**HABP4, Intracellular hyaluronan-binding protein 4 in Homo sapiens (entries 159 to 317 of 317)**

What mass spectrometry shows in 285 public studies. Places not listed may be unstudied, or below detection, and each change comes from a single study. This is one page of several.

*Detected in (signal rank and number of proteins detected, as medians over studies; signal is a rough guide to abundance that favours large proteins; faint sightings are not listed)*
- NCI-H2030 cells [no. 4100 of 6200 (1 study)]
- jejunal enteroids [no. 4300 of 6700 (1 study)]
- colon organoids [no. 4500 of 7500 (1 study)]
- SW480 cells [no. 4400 of 6900 (3 studies, 4300 to 5500)]
- medulloblastoma [no. 4900 of 8200 (1 study)]
- KCNR cells [no. 5000 of 8700 (1 study)]
- PC-3 cells [no. 4700 of 7500 (3 studies, 2700 to 5300)]
- LPS141 cells [no. 4900 of 8200 (1 study)]
- medulloblastoma tumor [no. 4900 of 8300 (1 study)]
- Calu-3 cells (Homo sapiens with Severe acute respiratory syndrome coronavirus 2) [no. 4700 of 7400 (1 study)]
- SK-N-BE(2) cells [no. 4800 of 7600 (1 study)]
- intestinal organoid monolayers (Homo sapiens with microbial community) [no. 4400 of 6300 (1 study)]
- aortic endothelial cells [no. 5100 of 8600 (1 study)]
- brain endothelial cells [no. 5100 of 8500 (1 study)]
- HaCaT cells [no. 5100 of 8400 (1 study)]
- HT-29 cells [no. 5200 of 8600 (2 studies, 4800 to 5700)]
- WM239A cells [no. 4800 of 7200 (1 study)]
- HEK293 cells [no. 5400 of 8900 (5 studies, 4000 to 6200)]
- HFF-1 cells [no. 4800 of 7200 (2 studies, 3600 to 6100)]
- hippocampal graft (Homo sapiens with Mus musculus) [no. 5000 of 7600 (1 study)]
- prostate cancer organoids [no. 4900 of 7100 (1 study)]
- HUVEC [no. 5400 of 8500 (1 study)]
- melanoma cells [no. 5000 of 7400 (1 study)]
- embryoid bodies [no. 5000 of 7200 (1 study)]
- cultured cancer cells [no. 5400 of 8300 (1 study)]
- A375 cells [no. 5300 of 8000 (3 studies, 3800 to 5400)]
- induced pluripotent stem cells [no. 6000 of 9600 (2 studies, 5500 to 6500)]
- SK-MEL-147 cells [no. 5600 of 8000 (1 study)]
- lentoid bodies [no. 5900 of 8700 (1 study)]
- iPSC-derived dopaminergic neurons [no. 6000 of 8800 (1 study)]
- MDA-MB-468 cells [no. 6900 of 11000 (1 study)]
- prostate cancer cells [no. 6600 of 9600 (1 study)]

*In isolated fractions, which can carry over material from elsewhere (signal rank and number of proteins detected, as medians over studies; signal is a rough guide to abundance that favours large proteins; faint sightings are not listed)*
- retina, lysis buffer extract [no. 740 of 4400 (1 study)]
- fibroblasts, organelles (Homo sapiens with Murine respirovirus) [no. 1100 of 6700 (1 study)]
- fibroblasts, organelles [no. 1600 of 6700 (1 study)]

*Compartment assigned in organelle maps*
- nucleus [NCI-H1568 cells, NCI-H1975 cells, NCI-H2009 cells, NCI-H727 cells, SGBS adipocytes]
- ribosome [CFBE41o- cells]

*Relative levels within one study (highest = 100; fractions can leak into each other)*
- pleura cancer cell lines 100, soft tissue cancer cell lines 67, thyroid cancer cells 64, kidney cancer cell lines 60, down to haematopoietic and lymphoid cancer cell lines 26
- BT-549 cells 100, MCF7 cells 64, HCC1937 cells 57, HCC1569 cells 51, down to HCC70 cells 39
- CAL-51 cells 100, HCC1143 cells 61, SUM149PT cells 52, HCC38 cells 52, down to T47D cells 38
- BT-549 cells 100, HCC1937 cells 84, MDA-MB-231 cells 57, SUM185PE cells 47, down to MDA-MB-453 cells 23
- RKO cells 100, induced pluripotent stem cells 28, HT-29 cells 22
- foreskin fibroblasts 100, embryoid bodies 66, embryonic stem cells 42
- foreskin fibroblasts 100, embryoid bodies 45, embryonic stem cells 39
- G-361 cells 100, SH-4 cells 67, SK-MEL-1 cells 66, SK-MEL-3 cells 39, down to A375 cells 19
- CCRF-HSB-2 cells 100, CCRF-SB cells 85, Jurkat cells 74, TALL-104 cells 73, down to ALL-SIL cells 12
- SK-N-AS cells 100, HEK293T cells 88, Jurkat cells 34, CAL-33 cells 29
- RPE1 cells 100, HCT116 cells 51, HEK293T cells 28, U2OS cells 18
- HLE cells 100, Huh7 cells 88, PLC/PRF/5 cells 82, HLF cells 81, down to Hep3B cells 23
- NCI-H1975 cells 100, SK-MEL-2 cells 65, NCI-H2030 cells 58, BLM cells 57, down to A431 cells 11
- fractions of HEK293T cells: microsomes 100, whole 25, REEP5-positive ER membrane vesicles 15

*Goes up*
- human A375 melanoma cells; vemurafenib (24 h) vs untreated: 1.6× (n=3)
- human acute myeloid leukaemia cells; TGS1 knockdown vs control shRNA: 1.5× (n=3)
- washed human blood platelets incubated in platelet-rich plasma; TL12-186 (3 µM, 20 h) vs DMSO: 2.1× (n=3)
- human clear cell renal cell carcinoma (ccRCC) cell line cells; STBD1 siRNA knockdown vs control siRNA: 2.6× (n=3)
- 10-week cortical organoids differentiated from human induced pluripotent stem cells vs human induced pluripotent stem cells (UCLiOO017-A-1 line); cortical organoids (IDMA medium) vs undifferentiated iPSCs: 3.7× (n=3)
- 10-week cortical organoids differentiated from human induced pluripotent stem cells vs human induced pluripotent stem cells (UCLiOO017-A-1 line); cortical organoids (BrainPhys medium) vs undifferentiated iPSCs: 2.9× (n=3)
- embryoid bodies differentiated from human hi12 iPSCs vs human hi12 induced pluripotent stem cells; embryoid bodies vs iPSCs: 2.5× (n=3)
- embryoid bodies differentiated from human H9 embryonic stem cells vs human H9 embryonic stem cells; embryoid body differentiation vs undifferentiated stem cells: 1.6× (n=3)
- patient-derived GNS166 glioma stem cells cultured as adherent neural stem cell cultures; 5 µM FRB44 vs untreated: 1.8× (n=4)
- patient-derived GNS166 glioma stem cells cultured as adherent neural stem cell cultures; 5 µM FRB56 vs untreated: 1.9× (n=4)
- human HCC827 lung adenocarcinoma cells; gefitinib-resistant HCC827/GR vs parental HCC827: 2.1× (n=3)
- human HepG2 cells; simvastatin (25 µM, 48 h) vs vehicle control: 2.2× (n=3, technical repeats)
- human HFFF-TERT telomerase-immortalised foreskin fibroblasts; MVA infection (12 h) vs mock-infected: 1.6× (n=2)
- induced hepatocytes differentiated from human iPSCs in culture vs human induced pluripotent stem cells; induced hepatocytes vs iPSCs, both control: quantified only in iHep control (n=5)
- human hiPSC-derived Ngn2-induced neurons vs human hiPSCs; Ngn2-induced neurons (18 days) vs hiPSCs: 4.7× (n=2)
- H9 human embryonic stem cells differentiating into induced neurons by NGN2 induction; day 2 vs day 0 of neuronal differentiation: 1.4× (n=2)
- H9 human embryonic stem cells differentiating into induced neurons by NGN2 induction; day 4 vs day 0 of neuronal differentiation: 1.7× (n=2)
- H9 human embryonic stem cells differentiating into induced neurons by NGN2 induction; day 6 vs day 0 of neuronal differentiation: 2.1× (n=2)
- H9 human embryonic stem cells differentiating into induced neurons by NGN2 induction; day 8 vs day 0 of neuronal differentiation: 2.1× (n=2); this study has 2 more such comparisons
- human iPSC-derived cells carrying doxycycline-inducible NGN2, cultured feeder-free; day 7 of neuronal induction vs undifferentiated iPSCs: 8.4× (n=3)
- human iPSC-derived cells carrying doxycycline-inducible NGN2, cultured feeder-free; day 14 of neuronal induction vs undifferentiated iPSCs: 4.9× (n=3)
- human iPSC-derived cardiomyocytes; day 60 vs day 5 of maturation, cTnC D65A mutant: 3.9× (n=3)
- human iPSC-derived endothelial cells vs human induced pluripotent stem cells; iPSC-derived endothelial cells (day 21) vs undifferentiated iPSCs: 5.4× (n=3)
- human induced pluripotent stem cells differentiated into keratinocytes in culture; day 17 of differentiation vs day 0: 1.9× (n=5)
- human Ff-I01 iPSCs differentiated into hepatocyte-like cells in 2D culture; day 21 of differentiation vs day 0 iPSCs: 2.8× (n=3)
- human LNCaP cells grown in charcoal-stripped serum medium; 10 nM R1881 vs ethanol vehicle: 1.7× (n=3)
- human LUHMES cells differentiated towards neurons in culture; day 15 of differentiation vs day 0, wild type: 4.2× (n=3)
- human MDA-MB-231 breast cancer cells; palbociclib (7 days) vs DMSO, in serum-containing medium: 1.7× (n=2)
- human MDA-MB-231 breast cancer cells; palbociclib (7 days) vs DMSO, serum-free medium for the last 24 h: 1.7× (n=3)
- primary human myotubes differentiated in culture from skeletal muscle myoblasts in serum-free medium; IGF1 supplementation vs none, day 5 of differentiation: 1.6× (n=4)
- primary human myotubes differentiated in culture from skeletal muscle myoblasts in serum-free medium; IGF1 supplementation vs none, day 9 of differentiation: 1.7× (n=4)
- primary human myotubes differentiated in culture from skeletal muscle myoblasts in serum-free medium; IGF1 supplementation vs none, day 10 of differentiation: 1.6× (n=4)
- human PANC-1 pancreatic cancer cells; RMC-7977 (168 h) vs DMSO: 2× (n=3)
- human pancreatic ductal adenocarcinoma cells; sotorasib (5 days) vs DMSO: 1.5× (n=3)
- human PSN1 pancreatic cancer cells; JNJ-64619178 plus indisulam (96 h) vs DMSO: 1.6× (n=8)
- human ReNcell neural stem cells differentiated into neurons; day 3 vs day 0 of neuronal induction, 2D culture: 1.4× (n=2)
- human ReNcell neural stem cells differentiated into neurons; day 8 vs day 0 of neuronal induction, 2D culture: 1.4× (n=2)
- human ReNcell neural stem cells differentiated into neurons; day 18 vs day 0 of neuronal induction, 2D culture: 1.4× (n=2)
- human induced pluripotent stem cell-derived retinal pigment epithelium monolayers; 48 h after enzymatic dissociation vs undissociated monolayer: 1.6× (n=3)
- human SH-SY5Y neuroblastoma cells; differentiated vs undifferentiated, wild type: 2.4× (n=3)
- human SH-SY5Y neuroblastoma cells; differentiation for 10 days vs undifferentiated, wild type: 3.3× (n=3)

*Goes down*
- human A375 melanoma cells; riboflavin-deficient vs 1 µM riboflavin medium, 144 h: 1.6× (n=5)
- brain organoids derived from human induced pluripotent stem cells; prototypic OROV BeAn infection vs mock: 2.8× (n=3)
- cultured human cells; covalent PIN1 inhibitor CL41 vs DMSO: 1.3× (n=2)
- human neural stem cells differentiated in culture for 14 days vs human neural stem cells in culture; 14 days of differentiation (PBS) vs undifferentiated: 1.6× (n=3)
- human neocortex-derived neuroepithelial stem cell cultures; 60 days of differentiation vs undifferentiated stem cells: 2.3× (n=3)
- human neocortex-derived neuroepithelial stem cell cultures; 90 days of differentiation vs undifferentiated stem cells: 1.6× (n=3)
- human HCT116 colorectal cancer cells; BRG1 knockout after 8 months vs early time point: 1.5× (n=2)
- human HEK cells with inducible His-tagged AFG3L2; doxycycline-induced AFG3L2 E408Q vs uninduced (DMSO): 1.5× (n=5)
- human HMC3 microglial cells; narciclasine (24 h) vs DMSO: 1.7× (n=3)
- day-12 induced neurons derived from human H9 embryonic stem cells; FAM134A/B/C, TEX264 and CCPG1 quintuple knockout vs wild type: 1.3× (n=3)
- human induced pluripotent stem cells 201B7 vs human dermal fibroblasts HDF1388 in culture; iPSC 201B7 vs parental dermal fibroblasts: 5.1× (n=3)
- human induced pluripotent stem cells differentiated into keratinocytes in culture; passage 0 vs day 17 of differentiation: 1.7× (n=5)
- human iPSC-derived (KOLF2.1J) neurons differentiated for 21 days; H1N1 (MOI 5, 5 days) vs mock infection: 1.7× (n=3)
- human iPSC-derived (KOLF2.1J) neurons differentiated for 21 days; HSV-1 (MOI 0.1, 5 days) vs mock infection: 1.6× (n=3)
- human iPSC-derived (KOLF2.1J) neurons differentiated for 21 days; HSV-1 (MOI 1, 5 days) vs mock infection: 1.5× (n=3)
- human K029A melanoma cells; chronic BRAF-inhibitor resistant vs parental, both DMSO-treated: 4.4× (n=3)
- human LNCaP cells; compound T (48 h) vs DMSO: 1.5× (n=3)
- human MIA PaCa-2 pancreatic cancer cells; JPH203 vs untreated: 1.3× (n=3)
- human NCI-H660 cells; compound T (48 h) vs DMSO: 1.5× (n=3)
- human ReNcell neural stem cells differentiated into neurons; day 18 vs day 0 of neuronal induction, 3D culture: 1.5× (n=2)
- human SW1222 colorectal cancer cells; hypoxia vs normoxia, both at pH 7.4: 2.1× (n=3)
- human U251 glioblastoma cells under continuous temozolomide treatment; temozolomide for 10 days vs untreated: 1.6× (n=5)

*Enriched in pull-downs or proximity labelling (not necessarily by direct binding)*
- affinity purifications from human cells expressing SARS-CoV-2 Nsp1; Nsp1 pull-down vs control pull-down: quantified only in Nsp1 (n=3)
- streptavidin bead pull-downs from lysates of differentiated human KM571 muscle cells; tcDNA TSB-C1 pull-down vs beads alone: quantified only in tcDNA TSB-C1 (n=3)
- streptavidin bead pull-downs from lysates of differentiated human KM571 muscle cells; tcDNA TSB-T3 pull-down vs beads alone: quantified only in tcDNA TSB-T3 (n=3)
- lncRNA RAP-MS pull-downs from human foreskin fibroblasts lytically infected with HCMV Toledo; RNA1.2 sense probe vs antisense probe: quantified only in RNA1.2 sense (n=2)
- lncRNA RAP-MS pull-downs from human foreskin fibroblasts lytically infected with HCMV Toledo; RNA4.9 sense probe vs antisense probe: quantified only in RNA4.9 sense (n=2)
- UV-crosslinked human HCT116 cells, RNA-crosslinked proteins released by targeted RNase H digestion; RNase H digestion of 18S rRNA vs no RNase H: quantified only in 18S digested (n=4)
- UV-crosslinked human HCT116 cells, RNA-crosslinked proteins released by targeted RNase H digestion; RNase H digestion of full-length 45S rRNA vs no RNase H: 8.7× (n=4)
- pull-downs with recombinant AMP-Rlig1 from lysates of human HEK293 Rlig1-knockout cells vs pull-downs with beads alone from lysates of human HEK293 Rlig1-knockout cells; AMP-Rlig1 pull-down vs bead control, menadione-treated cells: quantified only in AMP-Rlig1 (n=3)
- pull-downs with recombinant K57A-Rlig1 from lysates of human HEK293 Rlig1-knockout cells vs pull-downs with beads alone from lysates of human HEK293 Rlig1-knockout cells; K57A-Rlig1 pull-down vs bead control, menadione-treated cells: quantified only in K57A-Rlig1 (n=3)
- anti-FLAG pull-downs from human HEK293T cells expressing dCas9 and a CXCR4-targeting gRNA; MCP-HSF1-VIRF2 pull-down vs unfused MCP pull-down: quantified only in HSF1-VIRF2 (n=4)
- anti-FLAG pull-downs from human HEK293T cells expressing dCas9 and a CXCR4-targeting gRNA; MCP-VIRF2-HSF1 pull-down vs unfused MCP pull-down: quantified only in VIRF2-HSF1 (n=4)
- anti-FLAG pull-downs from human HEK293T cells expressing dCas9 and a CXCR4-targeting gRNA; MCP-BEL1-VP16x2 pull-down vs unfused MCP pull-down: quantified only in BEL1-VP16x2 (n=4)
- anti-FLAG pull-downs from human HEK293T cells expressing dCas9 and a CXCR4-targeting gRNA; MCP-VP16x2-BEL1 pull-down vs unfused MCP pull-down: quantified only in VP16x2-BEL1 (n=4); this study has 2 more such comparisons

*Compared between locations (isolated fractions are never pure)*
- Homo sapiens A549 cells; late vs early endosomes, infected without amphotericin B: 1.7× lower (n=3)
- Homo sapiens; primary adipocytes vs stromal vascular fraction: 2× higher (n=7)
- Homo sapiens CD4+ T cells; nucleus vs cytosol, resting cells: 2.6× lower (n=3)
- Homo sapiens CD4+ T cells; membrane/organelle fraction vs cytosol, resting cells: 2× lower (n=3)
- Homo sapiens; foreskin fibroblasts vs H9 embryonic stem cells: 2.4× higher (n=3)
- Homo sapiens; foreskin fibroblasts vs HS980 embryonic stem cells: 2.5× higher (n=3)
- Homo sapiens foreskin fibroblasts; nuclear vs cytoplasmic fraction, mock-infected: 2× higher (n=3)
- human HEK293T cells expressing cleavable epitope-tagged REEP5; microsomes vs cell lysate: 3.7× higher (n=3)
- Homo sapiens; hepatic stellate cells vs hepatocytes: quantified only in Stellate cells (n=3)
- Homo sapiens; HLE cells vs PH5CH hepatocytes: 2.3× higher (n=3)
- Homo sapiens; hSYN1::dTomato+ neurons vs SOX2::EGFP+ progenitors at day 40: 1.4× higher (n=3)
- Homo sapiens; islets vs exocrine tissue, non-pregnant: 3.8× higher (n=6)
- Homo sapiens; RKO cells vs iPSCs: 3.6× higher (n=3)

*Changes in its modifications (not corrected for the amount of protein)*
- S108 phosphorylation (Q5JVS0): human 5637 bladder cancer cells; hypoxia and glucose deprivation vs normoxia and glucose-replete: 1.7× lower (n=3)
- S108 phosphorylation (Q5JVS0): human NCI-H358 lung cancer cells; MRTX1257 (24 h) vs DMSO: 1.6× higher (n=4)
- S108 phosphorylation (Q5JVS0): human NCI-H358 lung cancer cells; MRTX1257 (72 h) vs DMSO: 2× higher (n=4)
- S108 phosphorylation (Q5JVS0): human HCT116 cells; Salmonella infection (30 min) vs uninfected: 1.9× lower (n=3)
- S108 phosphorylation (Q5JVS0): human HCT116 cells; Salmonella infection (2 h) vs uninfected: 2× lower (n=3)
- S108 phosphorylation (Q5JVS0): human retinal pigment epithelial cells; okadaic acid vs untreated: 1.3× lower (n=3)
- S108 phosphorylation (Q5JVS0): human RPE-1 retinal pigment epithelial cells; DYRK1A(WT)-SFB overexpression vs parental: 1.3× higher (n=4)
- S108 phosphorylation (Q5JVS0): human RPE-1 retinal pigment epithelial cells; kinase-dead DYRK1A(K188R)-SFB vs wild-type DYRK1A-SFB overexpression: 1.3× lower (n=4)
- S108 phosphorylation (Q5JVS0): human pluripotent stem cells differentiating into cerebral organoids; 8 days vs 0 min of differentiation: 1.7× higher (n=4)
- S108 phosphorylation (Q5JVS0): human SW837 colorectal cancer cells; MRTX1257 (72 h) vs DMSO: 1.3× higher (n=4)
- S7 phosphorylation (Q5JVS0): human cardiac myocytes (HCM) in culture; 10% serum (10 min) vs untreated: 2.1× lower (n=4)
- S7 phosphorylation (Q5JVS0): human HaCaT cells; 10% serum (10 min) vs untreated: 2.2× lower (n=4)
- S7 phosphorylation (Q5JVS0): human RPE-1 retinal pigment epithelial cells; DYRK1A(WT)-SFB overexpression vs parental: 1.8× lower (n=4)
- S7 phosphorylation (Q5JVS0): human RPE-1 retinal pigment epithelial cells; kinase-dead DYRK1A(K188R)-SFB vs wild-type DYRK1A-SFB overexpression: 1.6× higher (n=4)
- S74 phosphorylation (Q5JVS0): human pluripotent stem cells differentiating into cerebral organoids; 8 days vs 0 min of differentiation: 1.7× higher (n=4)
- T121 phosphorylation (Q5JVS0): human PANC-1 pancreatic carcinoma cells; vvDD-IL2 vaccinia virus infection vs mock: 2× lower (n=4)
- Y339 phosphotyrosine (Q5JVS0): human TMD8 lymphoma cells expressing BTK; pirtobrutinib vs DMSO in wild-type BTK cells: 1.5× higher (n=2)
- Y339 phosphotyrosine (Q5JVS0): human TMD8 lymphoma cells expressing BTK; pirtobrutinib vs DMSO in BTK L528W cells: 1.6× higher (n=3)